# Calpastatin (CAST) in Homo sapiens (entries 1 to 294 of 1178)

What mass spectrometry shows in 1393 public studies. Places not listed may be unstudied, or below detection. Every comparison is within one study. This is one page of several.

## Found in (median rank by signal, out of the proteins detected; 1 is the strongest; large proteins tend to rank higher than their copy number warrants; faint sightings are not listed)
- luminal progenitor cells  rank 37 of 5800 (1 study)
- urothelial cells  rank 49 of 7500 (1 study)
- urothelial cells (Homo sapiens with BK polyomavirus)  rank 53 of 7500 (1 study)
- renal proximal tubular epithelial cells (Homo sapiens with BK polyomavirus)  rank 73 of 7500 (1 study)
- renal proximal tubular epithelial cells  rank 74 of 7500 (1 study)
- mammary epithelial and breast cancer cell lines  rank 56 of 4300 (1 study)
- HCA2 fibroblasts  rank 42 of 2000 (1 study)
- HaCaT cells (Homo sapiens with Human alphaherpesvirus 1)  rank 93 of 5800 (1 study)
- fibroblasts (Homo sapiens with Murine respirovirus)  rank 110 of 7300 (1 study)
- kidney tubular epithelial cells  rank 120 of 9200 (1 study)
- NCI-H1568 cells  rank 120 of 7200 (1 study)
- chorionic villus  rank 37 of 680 (1 study)
- uterine fluid  rank 79 of 2400 (1 study)
- buccal epithelial cells  rank 34 of 440 (1 study)
- ABC-1 cells  rank 95 of 3300 (1 study)
- Panc 10.05 cells  rank 120 of 5500 (1 study)
- HFFF2 cells (Homo sapiens with Human betaherpesvirus 5)  rank 140 of 6800 (1 study)
- fibroblasts (Homo sapiens with human cytomegalovirus)  rank 140 of 6600 (1 study)
- HFFF2 cells  rank 140 of 6700 (1 study)
- OKF6/TERT1 cells  rank 120 of 4100 (1 study)
- inner foreskin  rank 45 of 580 (1 study)
- A549-hACE2 cells  rank 160 of 6700 (1 study)
- A549-hACE2 cells (Homo sapiens with Severe acute respiratory syndrome coronavirus 2)  rank 160 of 6700 (1 study)
- pancreatic cancer cell lines  rank 120 of 3500 (1 study)
- HFFF-TERT fibroblasts  rank 170 of 6900 (2 studies, 69 to 280)
- SNU-423 cells  rank 170 of 6600 (1 study)
- colorectal cancer organoids  rank 170 of 6200 (3 studies, 150 to 1100)
- lymph node perfusate  rank 82 of 1500 (1 study)
- HFFF-TERT fibroblasts (Homo sapiens with Human betaherpesvirus 5)  rank 180 of 7000 (2 studies, 70 to 290)
- CaOV3 cells  rank 150 of 5000 (1 study)
- LM2 cells  rank 190 of 7400 (1 study)
- outer foreskin  rank 54 of 600 (1 study)
- nasal epithelium ALI culture  rank 140 of 4300 (1 study)
- reticulocytes  rank 78 of 1200 (1 study)
- SGBS preadipocytes  rank 120 of 2600 (1 study)
- nasal epithelium ALI culture (Homo sapiens with Severe acute respiratory syndrome coronavirus 2)  rank 150 of 4300 (1 study)
- bronchial epithelial cells (Homo sapiens with Severe acute respiratory syndrome-related coronavirus)  rank 180 of 5400 (1 study)
- HFFF-TERT fibroblasts (Homo sapiens with Vaccinia virus)  rank 200 of 6900 (2 studies, 69 to 340)
- SW480 and SW620 cells  rank 150 of 3700 (1 study)
- red blood cells  rank 60 of 520 (8 studies, middle half 50 to 88)
- choroid plexus organoids  rank 210 of 6300 (1 study)
- vagina (microbial community with Homo sapiens)  rank 61 of 520 (1 study)
- KM12L4a cells  rank 200 of 5600 (1 study)
- GSC456 glioblastoma stem cells  rank 230 of 7000 (1 study)
- bronchial epithelial cells (Homo sapiens with Severe acute respiratory syndrome coronavirus 2)  rank 210 of 5400 (1 study)
- synovial fibroblasts  rank 190 of 4100 (2 studies, 66 to 300)
- pericytes (Homo sapiens with Severe acute respiratory syndrome coronavirus 2)  rank 240 of 6500 (1 study)
- SNU-C5 cells  rank 280 of 8000 (1 study)
- SK-N-SH cells (Homo sapiens with Severe acute respiratory syndrome coronavirus 2)  rank 220 of 4600 (1 study)
- HCCLM3 cells  rank 240 of 5800 (1 study)
- SNU-C5 cells (Homo sapiens with Escherichia coli)  rank 310 of 9100 (1 study)
- iPSC-derived astrocytes (Homo sapiens with JC polyomavirus)  rank 280 of 7600 (1 study)
- HFFF-TERT fibroblasts (Homo sapiens with human cytomegalovirus)  rank 250 of 5800 (1 study)
- bone marrow reticulocytes  rank 140 of 1700 (1 study)
- BeWo b30 cells  rank 220 of 4000 (1 study)
- Hs 766T cells  rank 170 of 2400 (2 studies, 160 to 170)
- SW1990 cells  rank 290 of 7000 (1 study)
- NCI-H929 cells  rank 320 of 8500 (1 study)
- metastatic pancreatic ductal adenocarcinoma tumor  rank 290 of 7000 (1 study)
- pericytes (Homo sapiens with Human immunodeficiency virus 1 with Severe acute respiratory syndrome coronavirus 2)  rank 280 of 6500 (1 study)
- NIH:OVCAR-3 cells  rank 250 of 4900 (1 study)
- SNU-387 cells  rank 280 of 6300 (2 studies, 150 to 420)
- amnion  rank 160 of 2100 (1 study)
- dental pulp stem cells  rank 240 of 4400 (1 study)
- bronchial epithelial cells  rank 220 of 3700 (3 studies, 180 to 360)
- ovarian clear cell carcinoma cells  rank 280 of 6100 (1 study)
- MCF7 and T47D cells  rank 320 of 7400 (1 study)
- EBC-1 cells  rank 260 of 5000 (2 studies, 240 to 290)
- GP2d cells  rank 290 of 6200 (1 study)
- JJN-3 cells  rank 350 of 8400 (1 study)
- skin-derived mast cells  rank 250 of 4100 (1 study)
- urothelial tumoroids  rank 240 of 3800 (1 study)
- RC-K8 cells  rank 360 of 7800 (1 study)
- epidermis  rank 190 of 2100 (4 studies, 160 to 360)
- AC16 cells (Homo sapiens with Severe acute respiratory syndrome coronavirus 2)  rank 280 of 4400 (1 study)
- spleen  rank 240 of 3200 (1 study)
- OCI-Ly1 cells  rank 380 of 7900 (1 study)
- giant cell tumor of bone cells  rank 360 of 7000 (1 study)
- osteoblasts  rank 360 of 7100 (1 study)
- 1321N1 cells  rank 450 of 11000 (1 study)
- regulatory T cells  rank 240 of 3100 (1 study)
- intestinal organoid monolayers (Homo sapiens with microbial community)  rank 350 of 6300 (1 study)
- MDA-MB-468 cells  rank 330 of 5600 (5 studies, 210 to 1500)
- right atrium  rank 320 of 5200 (2 studies, 160 to 470)
- LM3 cells  rank 320 of 5300 (1 study)
- A549 cells (Homo sapiens with Severe acute respiratory syndrome coronavirus 2)  rank 280 of 4100 (4 studies, 83 to 440)
- H441 cells  rank 390 of 7600 (3 studies, 320 to 590)
- tumor  rank 360 of 6200 (1 study)
- skin organoid epidermis  rank 380 of 7100 (1 study)
- Caco-2 cells (Homo sapiens with Severe acute respiratory syndrome coronavirus 2)  rank 340 of 5100 (4 studies, 170 to 860)
- Hep3B2.1-7 cells  rank 390 of 6600 (1 study)
- organotypic epidermis  rank 400 of 6700 (1 study)
- Calu-3 cells (Homo sapiens with Severe acute respiratory syndrome coronavirus 2)  rank 420 of 7400 (4 studies, 68 to 540)
- intestine  rank 230 of 2200 (1 study)
- cultured breast cell line  rank 420 of 6900 (1 study)
- dermal microvascular endothelial cells  rank 420 of 6700 (2 studies, 230 to 600)
- HBEC3-KT cells  rank 350 of 4600 (1 study)
- RERF-LC-KJ cells  rank 290 of 3300 (1 study)
- intestinal epithelial cell monolayers  rank 380 of 5500 (1 study)
- ocular surface  rank 210 of 1600 (1 study)
- Calu-3 cells  rank 450 of 7400 (2 studies, 420 to 490)
- meibomian gland carcinoma cells  rank 330 of 3800 (1 study)
- liver spheroids  rank 410 of 5900 (1 study)
- esophageal epithelium  rank 270 of 2500 (1 study)
- tumor interstitial fluid  rank 200 of 1400 (2 studies, 110 to 290)
- mesangial cells  rank 440 of 6800 (1 study)
- pancreatic neuroendocrine neoplasm  rank 450 of 7000 (1 study)
- urothelial tumor cells  rank 330 of 3700 (1 study)
- retinal pigment epithelium  rank 460 of 7100 (1 study)
- CD3+ T cells  rank 300 of 3100 (1 study)
- intermediate monocytes  rank 360 of 4100 (1 study)
- tear fluid  rank 280 of 2400 (7 studies, 170 to 540)
- SK-OV-3 cells  rank 350 of 3900 (5 studies, 38 to 1100)
- CFPAC-1 cells  rank 270 of 2200 (2 studies, 250 to 280)
- cervical squamous cell carcinoma cells  rank 460 of 6300 (1 study)
- colon goblet cells  rank 470 of 6800 (1 study)
- U251 cells  rank 420 of 5400 (3 studies, 200 to 530)
- conventional CD4+ T cells  rank 320 of 3000 (1 study)
- A549 cells  rank 460 of 6200 (30 studies, middle half 260 to 700)
- Patu-T cells  rank 310 of 2800 (1 study)
- low-grade serous ovarian carcinoma cell lines  rank 440 of 5500 (1 study)
- air-liquid interface bronchial epithelial cultures (Homo sapiens with Rhinovirus C)  rank 260 of 1900 (1 study)
- WI-38 cells  rank 300 of 2500 (1 study)
- glioma stem cells  rank 500 of 7000 (3 studies, 270 to 850)
- 1BR3-hTERT cells  rank 520 of 7400 (1 study)
- SCC13 cells  rank 400 of 4400 (1 study)
- iPSC-derived retinal pigment epithelium  rank 530 of 7600 (1 study)
- memory T cells  rank 450 of 5500 (1 study)
- cartilage chondrocytes  rank 340 of 3100 (1 study)
- mammary xenograft tumor (Homo sapiens with Mus musculus)  rank 560 of 8100 (1 study)
- LX-2 cells  rank 530 of 7300 (2 studies, 250 to 810)
- synovial membrane  rank 520 of 7000 (1 study)
- BxPC-3 cells  rank 360 of 3300 (3 studies, 360 to 520)
- aortic smooth muscle cells  rank 450 of 5300 (1 study)
- dermal lymphatic endothelial cells  rank 430 of 4600 (1 study)
- valve interstitial cells  rank 550 of 7600 (1 study)
- peripheral blood mononuclear cells  rank 490 of 5900 (5 studies, 120 to 840)
- cholangiocytes  rank 550 of 7500 (1 study)
- HaCaT cells  rank 320 of 2500 (9 studies, middle half 310 to 570)
- mesenchymal stem cells  rank 510 of 6300 (3 studies, 130 to 700)
- enteroids  rank 520 of 6300 (1 study)
- Ewing sarcoma cells  rank 550 of 7300 (1 study)
- A549-ACE2 cells (Homo sapiens with Severe acute respiratory syndrome coronavirus 2)  rank 500 of 5700 (3 studies, 130 to 1500)
- HK-2 cells (Homo sapiens with Severe acute respiratory syndrome coronavirus 2)  rank 430 of 4300 (1 study)
- oral squamous cell carcinoma tissue  rank 270 of 1700 (1 study)
- alveolar type 2 epithelial cells  rank 340 of 2600 (1 study)
- cerebral thrombus  rank 150 of 530 (1 study)
- A-498 cells  rank 490 of 5300 (2 studies, 300 to 670)
- midbrain organoids  rank 530 of 6300 (1 study)
- tear fluid and conjunctival cells  rank 220 of 1100 (1 study)
- A549 cells (Homo sapiens with Influenza A virus)  rank 620 of 8600 (3 studies, 240 to 720)
- NALM-6 cells  rank 610 of 8100 (1 study)
- SiHa cells (Homo sapiens with Human papillomavirus type 16)  rank 420 of 3900 (1 study)
- A549-ACE2 cells  rank 510 of 5700 (3 studies, 170 to 1500)
- A549-ACE2 cells (Homo sapiens with Severe acute respiratory syndrome-related coronavirus)  rank 510 of 5700 (1 study)
- MCF7-TR cells  rank 240 of 1300 (1 study)
- osteosarcoma cells  rank 570 of 7100 (1 study)
- breast  rank 440 of 4200 (4 studies, 400 to 620)
- left atrium  rank 500 of 5300 (1 study)
- EGI-1 cells  rank 530 of 5800 (1 study)
- KBM-7 cells  rank 610 of 7500 (1 study)
- JSQ-3 cells  rank 400 of 3300 (1 study)
- Tig120 fibroblasts  rank 410 of 3500 (1 study)
- ES-2 cells  rank 490 of 4800 (1 study)
- A549 cells (Homo sapiens with Influenza B virus)  rank 520 of 5300 (1 study)
- pancreatic ductal adenocarcinoma cells  rank 270 of 1400 (1 study)
- esophagus  rank 380 of 2800 (6 studies, 120 to 940)
- KURAMOCHI cells  rank 510 of 5100 (1 study)
- left atrial appendage  rank 340 of 2200 (1 study)
- bronchoalveolar lavage fluid  rank 270 of 1400 (4 studies, 150 to 660)
- bronchoalveolar lavage fluid (Homo sapiens with Severe acute respiratory syndrome coronavirus 2)  rank 200 of 720 (1 study)
- IGROV1 cells  rank 530 of 5200 (1 study)
- right ventricle myocardium  rank 380 of 2600 (1 study)
- CHME3 cells  rank 460 of 3800 (1 study)
- epidermal keratinocytes  rank 400 of 2900 (3 studies, 300 to 1500)
- SCC61 cells  rank 430 of 3300 (1 study)
- HUVEC-CS cells  rank 570 of 5900 (1 study)
- PL45 cells  rank 370 of 2500 (1 study)
- RPTEC/TERT1 cells  rank 430 of 3300 (2 studies, 420 to 440)
- pericytes  rank 600 of 6500 (1 study)
- MDA-MB-231 cells  rank 480 of 4100 (36 studies, middle half 290 to 710)
- SQ20B cells  rank 430 of 3200 (1 study)
- BT-549 cells  rank 580 of 5900 (4 studies, 470 to 820)
- monocyte-derived dendritic cells  rank 350 of 2100 (1 study)
- U-87 MG cells  rank 550 of 5200 (4 studies, 380 to 1500)
- brown adipocytes  rank 420 of 3100 (1 study)
- endothelial cells  rank 500 of 4300 (1 study)
- left ventricle  rank 550 of 5000 (5 studies, 410 to 1300)
- head and neck squamous cell carcinoma tumor  rank 740 of 9200 (1 study)
- amniotic fluid  rank 330 of 1800 (1 study)
- SU.86.86 cells  rank 700 of 7900 (1 study)
- NCM460 cells  rank 290 of 1300 (1 study)
- Panc-1 cells  rank 590 of 5600 (8 studies, middle half 460 to 840)
- SUIT-2.028 cells  rank 330 of 1700 (1 study)
- KM12 cells  rank 590 of 5500 (2 studies, 200 to 980)
- Hs68 cells  rank 270 of 1200 (1 study)
- keratinocytes  rank 510 of 4100 (6 studies, 220 to 970)
- HPAF-II cells  rank 420 of 2700 (3 studies, 250 to 870)
- SKOV3-IP1 cells  rank 640 of 6300 (1 study)
- A549 cells (Homo sapiens with Human adenovirus C serotype 5)  rank 610 of 5600 (1 study)
- left ventricle myocardium  rank 420 of 2700 (3 studies, 410 to 1300)
- monocytes  rank 440 of 3000 (3 studies, 180 to 1700)
- thrombus  rank 390 of 2300 (1 study)
- MEL202 R625G-DEG cells  rank 730 of 7900 (1 study)
- CD4+CCR6+ T cells  rank 580 of 5000 (1 study)
- honeycomb cyst airway  rank 490 of 3500 (1 study)
- Caco-2 cells  rank 580 of 4900 (6 studies, 160 to 1400)
- PNT1A cells  rank 610 of 5300 (1 study)
- motor cortex  rank 460 of 3000 (1 study)
- colon submucosa/wall  rank 460 of 3000 (1 study)
- iris  rank 450 of 2800 (1 study)
- OVSAHO cells  rank 600 of 5000 (1 study)
- prostate  rank 430 of 2500 (4 studies, 300 to 880)
- hCMEC/D3 cells  rank 630 of 5500 (2 studies, 450 to 820)
- gingival fibroblasts (Homo sapiens with Human alphaherpesvirus 1)  rank 620 of 5200 (1 study)
- lung  rank 460 of 2900 (10 studies, middle half 370 to 670)
- HPAC cells  rank 420 of 2400 (3 studies, 400 to 570)
- heart left ventricle  rank 480 of 3100 (5 studies, 200 to 750)
- MDA-MB-436 cells  rank 350 of 1600 (1 study)
- AGS cells  rank 630 of 5300 (3 studies, 520 to 650)
- aortic valve  rank 540 of 3800 (1 study)
- BT40 cells  rank 600 of 4600 (1 study)
- K029A cells  rank 710 of 6600 (1 study)
- A431/CCKBR cells  rank 520 of 3500 (1 study)
- KYSE-270 cells  rank 800 of 8300 (1 study)
- endometrium  rank 560 of 4000 (1 study)
- A1847 cells  rank 590 of 4400 (1 study)
- kidney endothelial cells  rank 820 of 8500 (1 study)
- ARPE-19 cells  rank 720 of 6600 (2 studies, 200 to 1200)
- lentoid bodies  rank 840 of 8700 (1 study)
- hTERT RPE-1 cells  rank 760 of 7100 (3 studies, 220 to 870)
- H1299 cells  rank 770 of 7300 (3 studies, 310 to 1200)
- KGN cells  rank 580 of 4100 (3 studies, 420 to 940)
- ERα-CALUX cells  rank 620 of 4700 (1 study)
- LS180 cells  rank 940 of 11000 (1 study)
- blood neutrophils  rank 570 of 3900 (8 studies, middle half 460 to 930)
- aortic endothelial cells  rank 710 of 6100 (2 studies, 330 to 1100)
- endothelial colony forming cells  rank 830 of 8300 (1 study)
- Flp-In T-REx 293 cells  rank 840 of 8300 (1 study)
- JHOC-5 cells  rank 760 of 6900 (2 studies, 300 to 1200)
- ileum  rank 550 of 3500 (1 study)
- macrophages  rank 560 of 3600 (2 studies, 490 to 630)
- gastric cancer cell lines  rank 800 of 7500 (1 study)
- leukocytes  rank 280 of 880 (1 study)
- AsPC-1 cells  rank 600 of 4000 (3 studies, 230 to 1100)
- gingival crevicular fluid (Homo sapiens with microbial community)  rank 470 of 2500 (1 study)
- epidermis of skin equivalent  rank 570 of 3700 (1 study)
- Caki-2 cells  rank 550 of 3300 (1 study)
- lung endothelial cells  rank 880 of 8500 (1 study)
- lung airway cells  rank 370 of 1500 (1 study)
- liver endothelial cells  rank 880 of 8400 (1 study)
- infrarenal aorta  rank 460 of 2300 (1 study)
- DKFZ-BT66 cells  rank 730 of 5700 (1 study)
- testis  rank 600 of 3900 (2 studies, 220 to 980)
- colorectal adenoma  rank 700 of 5200 (2 studies, 560 to 840)
- coronary artery endothelial cells  rank 610 of 3900 (4 studies, 450 to 750)
- nasal mucosa  rank 610 of 4000 (1 study)
- SUIT-2 cells  rank 470 of 2300 (2 studies, 380 to 560)
- HLE-B3 cells  rank 670 of 4600 (1 study)
- dorsolateral prefrontal cortex  rank 530 of 2800 (1 study)
- A375R cells  rank 740 of 5600 (1 study)
- blood  rank 300 of 950 (3 studies, 160 to 1400)
- bone marrow plasma cells  rank 700 of 4900 (2 studies, 220 to 1200)
- RCC4 cells  rank 790 of 6300 (1 study)
- ECRF24 cells  rank 580 of 3300 (1 study)
- naive T cells  rank 740 of 5400 (1 study)
- BT-20 cells  rank 780 of 6000 (2 studies, 73 to 1500)
- muscle-tendon tissue  rank 550 of 3000 (1 study)
- skeletal muscle myotubes  rank 590 of 3400 (2 studies, 320 to 870)
- sweat  rank 310 of 920 (2 studies)
- MFM223 and MDA-MB-231 cells  rank 850 of 6900 (1 study)
- nasal secretions  rank 380 of 1400 (1 study)
- interventricular septum  rank 760 of 5400 (1 study)
- anterior lens capsule  rank 760 of 5500 (1 study)
- UT-7 cells  rank 780 of 5900 (1 study)
- HPDE cells  rank 520 of 2500 (1 study)
- dermal fibroblasts  rank 760 of 5300 (10 studies, middle half 560 to 1300)
- lymph  rank 160 of 250 (1 study)
- brain microvascular endothelial cells  rank 730 of 4900 (5 studies, 620 to 870)
- skin  rank 590 of 3200 (12 studies, middle half 340 to 740)
- anus  rank 530 of 2600 (1 study)
- articular chondrocytes  rank 890 of 7200 (1 study)
- internal thoracic artery endothelial cells  rank 580 of 3000 (1 study)
- urinary bladder  rank 590 of 3100 (2 studies, 480 to 690)
- pancreatic islets  rank 720 of 4700 (3 studies, 220 to 1600)
- pleura  rank 790 of 5500 (1 study)
- blood outgrowth endothelial cells  rank 970 of 8300 (1 study)
- adipocytes  rank 650 of 3700 (2 studies, 580 to 720)
- H460 cells  rank 730 of 4800 (2 studies, 550 to 920)
- AC16 cells  rank 860 of 6500 (2 studies, 720 to 1000)
- kidney tubulointerstitium  rank 880 of 6800 (1 study)
- HFF-1 cells (Homo sapiens with Human betaherpesvirus 5)  rank 770 of 5100 (1 study)
- cardiac endothelial cells  rank 990 of 8400 (1 study)
- RKO cells  rank 810 of 5600 (8 studies, middle half 640 to 1100)